Kryptolebias marmoratus ATP synthase-coupling factor 6, mitochondrial (XP_017293240.1)

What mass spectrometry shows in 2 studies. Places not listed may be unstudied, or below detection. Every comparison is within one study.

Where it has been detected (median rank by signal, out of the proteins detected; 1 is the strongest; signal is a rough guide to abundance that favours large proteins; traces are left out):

• forebrain; no. 230 of 1200 (1 study)
• liver; no. 220 of 800 (1 study)
• brain; no. 260 of 810 (1 study)